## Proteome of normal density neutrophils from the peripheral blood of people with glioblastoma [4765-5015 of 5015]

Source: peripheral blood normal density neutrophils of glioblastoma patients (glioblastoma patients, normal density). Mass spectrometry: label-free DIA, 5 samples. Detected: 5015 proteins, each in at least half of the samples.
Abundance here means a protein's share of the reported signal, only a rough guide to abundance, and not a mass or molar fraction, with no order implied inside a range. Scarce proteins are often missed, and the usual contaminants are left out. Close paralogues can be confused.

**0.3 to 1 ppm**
* BRCA1-A complex subunit Abraxas 1 (ABRAXAS1)
* Aminoacylase-1 (ACY1)
* Adhesion G protein-coupled receptor E1 (ADGRE1)
* Actin filament-associated protein 1 (AFAP1)
* Afadin (AFDN)
* Axin interactor, dorsalization-associated protein (AIDA)
* Proline-rich AKT1 substrate 1 (AKT1S1)
* CD166 antigen (ALCAM)
* Dol-P-Man:Man(7)GlcNAc(2)-PP-Dol alpha-1,6-mannosyltransferase (ALG12)
* Ankyrin repeat and IBR domain-containing protein 1 (ANKIB1)
* Ankyrin repeat domain-containing protein 27 (ANKRD27)
* Serine/threonine-protein phosphatase 6 regulatory ankyrin repeat subunit A (ANKRD28)
* AP-5 complex subunit zeta-1 (AP5Z1)
* Rho guanine nucleotide exchange factor 17 (ARHGEF17)
* ADP-ribosylation factor-like protein 5A (ARL5A)
* Armadillo repeat-containing protein 6 (ARMC6)
* Putative Polycomb group protein ASXL2 (ASXL2)
* Ataxin-1 (ATXN1)
* B-cell lymphoma 6 protein (BCL6)
* Bromodomain-containing protein 1 (BRD1)
* Protein BRICK1 (BRK1)
* B box and SPRY domain-containing protein (BSPRY)
* TATA-binding protein-associated factor 172 (BTAF1)
* Protein C1orf43 (C1orf43)
* Histone-arginine methyltransferase CARM1 (CARM1)
* Centromere protein L (CENPL)
* Centrosomal protein of 41 kDa (CEP41)
* Ceramide synthase 6 (CERS6)
* Mitochondrial intermembrane space import and assembly protein 40 (CHCHD4)
* Carbohydrate sulfotransferase 11 (CHST11)
* Chloride channel CLIC-like protein 1 (CLCC1)
* Carboxymethylenebutenolidase homolog (CMBL)
* Ubiquinone biosynthesis protein COQ9, mitochondrial (COQ9)
* Protein disulfide isomerase CRELD1 (CRELD1)
* Interleukin-8 (CXCL8)
* C-X-C chemokine receptor type 4 (CXCR4)
* DDB1- and CUL4-associated factor 8 (DCAF8)
* m7GpppN-mRNA hydrolase (DCP2)
* ATP-dependent RNA helicase DDX50 (DDX50)
* DNA fragmentation factor subunit alpha (DFFA)
* Diacylglycerol kinase gamma (DGKG)
* Deoxyhypusine synthase (DHPS)
* DIS3-like exonuclease 1 (DIS3L)
* DnaJ homolog subfamily C member 10 (DNAJC10)
* Dual specificity protein phosphatase 12 (DUSP12)
* Eukaryotic translation initiation factor 4E type 2 (EIF4E2)
* Histone-lysine N-methyltransferase EZH2 (EZH2)
* Serine protease FAM111A (FAM111A)
* Uncharacterized protein FAM241A (FAM241A)
* F-box/LRR-repeat protein 18 (FBXL18)
* Ferrochelatase, mitochondrial (FECH)
* Alpha-(1,3)-fucosyltransferase 7 (FUT7)
* Neutral alpha-glucosidase C (GANC)
* Guanylate-binding protein 5 (GBP5)
* GDP-D-glucose phosphorylase 1 (GDPGP1)
* Guided entry of tail-anchored proteins factor 1 (GET1)
* G protein pathway suppressor 2 (GPS2)
* Growth factor receptor-bound protein 10 (GRB10)
* GSK3B-interacting protein (GSKIP)
* General transcription factor IIH subunit 2 (GTF2H2/GTF2H2C)
* Glucoside xylosyltransferase 1 (GXYLT1)
* Hydroxycarboxylic acid receptor 3 (HCAR3/HCAR2)
* Protein HEXIM1 (HEXIM1)
* HMG domain-containing protein 4 (HMGXB4)
* BLOC-2 complex member HPS5 (HPS5)
* Inactive hydroxysteroid dehydrogenase-like protein 1 (HSDL1)
* Checkpoint protein HUS1 (HUS1)
* Hyaluronidase-3 (HYAL3)
* Immunoglobulin kappa variable 4-1 (IGKV4-1)
* Inositol polyphosphate-5-phosphatase A (INPP5A)
* Inositol polyphosphate 5-phosphatase K (INPP5K)
* Interferon regulatory factor 2-binding protein 2 (IRF2BP2)
* Insulin receptor substrate 2 (IRS2)
* Jupiter microtubule associated homolog 2 (JPT2)
* Lysine-specific demethylase 6B (KDM6B)
* Kynurenine--oxoglutarate transaminase 1 (KYAT1)
* La-related protein 4B (LARP4B)
* DNA ligase 1 (LIG1)
* Lipase member N (LIPN)
* Prelamin-A/C (LMNA)
* DISP complex protein LRCH3 (LRCH3)
* Ligand-dependent nuclear receptor-interacting factor 1 (LRIF1)
* Mediator of RNA polymerase II transcription subunit 15 (MED15)
* Mediator of RNA polymerase II transcription subunit 22 (MED22)
* Mitochondrial fission factor (MFF)
* Protein ENL (MLLT1)
* ER membrane protein complex subunit 5 (MMGT1)
* Mitochondrial inner membrane protein Mpv17 (MPV17)
* Large ribosomal subunit protein bL17m (MRPL17)
* Large ribosomal subunit protein uL23m (MRPL23)
* Large ribosomal subunit protein uL24m (MRPL24)
* Small ribosomal subunit protein mS27 (MRPS27)
* Small ribosomal subunit protein mS34 (MRPS34)
* Small ribosomal subunit protein mS35 (MRPS35)
* mRNA turnover protein 4 homolog (MRTO4)
* Myb-binding protein 1A (MYBBP1A)
* N-alpha-acetyltransferase 20 (NAA20)
* Nuclear receptor coactivator 4 (NCOA4)
* Merlin (NF2)
* Polynucleotide 5'-hydroxyl-kinase NOL9 (NOL9)
* Nitric oxide synthase-interacting protein (NOSIP)
* Neurogenic locus notch homolog protein 1 (NOTCH1)
* Glucocorticoid receptor (NR3C1)
* Non-structural maintenance of chromosomes element 4 homolog A (NSMCE4A)
* NudC domain-containing protein 3 (NUDCD3)
* Calcium release-activated calcium channel protein 1 (ORAI1)
* Prolyl 3-hydroxylase 1 (P3H1)
* PAN2-PAN3 deadenylation complex catalytic subunit PAN2 (PAN2)
* Presenilin-associated rhomboid-like protein, mitochondrial (PARL)
* Propionyl-CoA carboxylase alpha chain, mitochondrial (PCCA)
* Phosducin-like protein (PDCL)
* PDZ and LIM domain protein 1 (PDLIM1)
* Astrocytic phosphoprotein PEA-15 (PEA15)
* PHD finger protein 10 (PHF10)
* PHD finger protein 14 (PHF14)
* GPI ethanolamine phosphate transferase 1 (PIGN)
* Cytosolic phospholipase A2 beta (PLA2G4B)
* Pleckstrin homology domain-containing family A member 3 (PLEKHA3)
* Pleckstrin homology domain-containing family G member 3 (PLEKHG3)
* Calcium-independent phospholipase A2-gamma (PNPLA8)
* Periphilin-1 (PPHLN1)
* 5'-AMP-activated protein kinase subunit beta-2 (PRKAB2)
* Periodic tryptophan protein 1 homolog (PWP1)
* Ran-binding protein 6 (RANBP6)
* Reticulocalbin-2 (RCN2)
* MHC class II regulatory factor RFX1 (RFX1)
* Regulator of G-protein signaling 10 (RGS10)
* RAD50-interacting protein 1 (RINT1)
* Rho family-interacting cell polarization regulator 1 (RIPOR1)
* E3 ubiquitin-protein ligase RNF170 (RNF170)
* NAD(P)H oxidoreductase RTN4IP1, mitochondrial (RTN4IP1)
* Run domain Beclin-1-interacting and cysteine-rich domain-containing protein (RUBCN)
* Runt-related transcription factor 3 (RUNX3)
* Protein strawberry notch homolog 2 (SBNO2)
* Protein SCO1 homolog, mitochondrial (SCO1)
* Histone-lysine N-methyltransferase SETDB1 (SETDB1)
* Splicing factor 3B subunit 5 (SF3B5)
* Shootin-1 (SHTN1)
* SID1 transmembrane family member 2 (SIDT2)
* Peroxisomal membrane protein PMP34 (SLC25A17)
* Long-chain fatty acid transport protein 4 (SLC27A4)
* Solute carrier family 35 member B1 (SLC35B1)
* Neutral amino acid uniporter 4 (SLC36A4)
* Zinc transporter SLC39A7 (SLC39A7)
* SRA stem-loop-interacting RNA-binding protein, mitochondrial (SLIRP)
* Pre-mRNA-splicing factor SLU7 (SLU7)
* Sphingomyelin phosphodiesterase 2 (SMPD2)
* Sorting nexin-4 (SNX4)
* Nuclear body protein SP140-like protein (SP140L)
* Msx2-interacting protein (SPEN)
* Beta-galactoside alpha-2,6-sialyltransferase 1 (ST6GAL1)
* STING ER exit protein (STEEP1)
* KICSTOR complex protein SZT2 (SZT2)
* Translational activator of cytochrome c oxidase 1 (TACO1)
* Transport and Golgi organization protein 6 homolog (TANGO6)
* TRAF family member-associated NF-kappa-B activator (TANK)
* Telomeric repeat-binding factor 1 (TERF1)
* Dual specificity testis-specific protein kinase 2 (TESK2)
* Serine/threonine-protein kinase tousled-like 1 (TLK1)
* Transmembrane protein 41B (TMEM41B)
* Transmembrane protein 50A (TMEM50A)
* Transmembrane protein 70, mitochondrial (TMEM70)
* Trimethyllysine dioxygenase, mitochondrial (TMLHE)
* Tumor necrosis factor ligand superfamily member 13B (TNFSF13B)
* Activated CDC42 kinase 1 (TNK2)
* Target of EGR1 protein 1 (TOE1)
* Mitochondrial import receptor subunit TOM40B (TOMM40L)
* Thyroid receptor-interacting protein 6 (TRIP6)
* tRNA (adenine(58)-N(1))-methyltransferase non-catalytic subunit TRM6 (TRMT6)
* Tetratricopeptide repeat protein 5 (TTC5)
* Tubulin beta-8 chain (TUBB8)
* Thioredoxin domain-containing protein 9 (TXNDC9)
* RING finger protein unkempt homolog (UNK)
* Vesicle transport protein USE1 (USE1)
* WD repeat domain phosphoinositide-interacting protein 3 (WDR45B)
* GATOR2 complex protein WDR59 (WDR59)
* Winged helix repair factor 1 (WHR1)
* Telomerase Cajal body protein 1 (WRAP53)
* YY1-associated factor 2 (YAF2)
* Protein YIPF4 (YIPF4)
* Z-DNA-binding protein 1 (ZBP1)
* Zinc finger and BTB domain-containing protein 14 (ZBTB14)
* Zinc finger CCCH domain-containing protein 13 (ZC3H13)
* E3 ubiquitin-protein ligase ZFP91 (ZFP91)
* Zinc finger CCCH-type with G patch domain-containing protein (ZGPAT)
* Zinc finger protein 131 (ZNF131)
* Zinc finger protein 610 (ZNF610)

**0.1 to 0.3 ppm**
* Microtubule organization protein AKNA (AKNA)
* AP-1 complex subunit sigma-3 (AP1S3)
* DNA dC->dU-editing enzyme APOBEC-3D (APOBEC3D)
* ADP-ribosylation factor-like protein 6-interacting protein 4 (ARL6IP4)
* Copper-transporting ATPase 1 (ATP7A)
* Protein CASC3 (CASC3)
* CCN family member 3 (CCN3)
* Centriolar coiled-coil protein of 110 kDa (CCP110)
* Cyclin-dependent kinase 12 (CDK12)
* Centromere protein I (CENPI)
* Casein kinase I isoform gamma-1 (CSNK1G1)
* Differentially expressed in FDCP 8 homolog (DEF8)
* DNA excision repair protein ERCC-5 (ERCC5)
* Transcriptional regulator ERG (ERG)
* Protein phosphatase EYA3 (EYA3)
* Gephyrin (GPHN)
* Integral membrane protein GPR180 (GPR180)
* HEAT repeat-containing protein 6 (HEATR6)
* Kinase suppressor of Ras 1 (KSR1)
* Protein LSM14 homolog B (LSM14B)
* E3 ubiquitin-protein ligase MGRN1 (MGRN1)
* Metal regulatory transcription factor 1 (MTF1)
* NADH dehydrogenase (ubiquinone) complex I, assembly factor 6 (NDUFAF6)
* NF-kappa-B inhibitor epsilon (NFKBIE)
* Neurogenic locus notch homolog protein 2 (NOTCH2)
* Nuclear speckle splicing regulatory protein 1 (NSRP1)
* Nucleotide triphosphate diphosphatase NUDT15 (NUDT15)
* Nucleoredoxin (NXN)
* Pre-mRNA cleavage complex 2 protein Pcf11 (PCF11)
* Phosphatidylinositol 4-kinase type 2-alpha (PI4K2A)
* Phosphatidylinositol 4,5-bisphosphate 3-kinase catalytic subunit alpha isoform (PIK3CA)
* Plakophilin-1 (PKP1)
* POU domain, class 2, transcription factor 2 (POU2F2/POU2F1)
* Serine/threonine-protein phosphatase 2A 55 kDa regulatory subunit B delta isoform (PPP2R2D)
* Parathymosin (PTMS)
* RB1-inducible coiled-coil protein 1 (RB1CC1)
* Retinol dehydrogenase 13 (RDH13)
* Plasminogen activator inhibitor 2 (SERPINB2)
* Nonsense-mediated mRNA decay factor SMG7 (SMG7)
* Transcription factor Sp4 (SP4)
* TBC1 domain family member 23 (TBC1D23)
* TBC1 domain family member 8B (TBC1D8B)
* Tubulin-specific chaperone cofactor E-like protein (TBCEL)
* TATA box-binding protein-like 1 (TBPL1)
* TGF-beta receptor type-2 (TGFBR2)
* THAP domain-containing protein 1 (THAP1)
* 52 kDa repressor of the inhibitor of the protein kinase (THAP12)
* Mitochondrial import inner membrane translocase subunit Tim10 (TIMM10)
* Toll-like receptor 4 (TLR4)
* Transmembrane protein 131-like (TMEM131L)
* tRNA (adenine(58)-N(1))-methyltransferase catalytic subunit TRMT61A (TRMT61A)
* Gamma-tubulin complex component 5 (TUBGCP5)
* Zinc finger protein 467 (ZNF467)
* Zinc finger protein 512B (ZNF512B)
* Zinc finger protein 658 (ZNF658)
* Zinc finger protein 691 (ZNF691)
* Zinc finger protein 746 (ZNF746)

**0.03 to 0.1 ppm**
* Cyclin-dependent kinase 13 (CDK13)
* Enoyl-CoA delta isomerase 2 (ECI2)
* Steroid hormone receptor ERR1 (ESRRA)
* Nucleolar and coiled-body phosphoprotein 1 (NOLC1)
* Poliovirus receptor (PVR)
* Solute carrier family 2, facilitated glucose transporter member 1 (SLC2A1)
* Zinc finger protein 592 (ZNF592)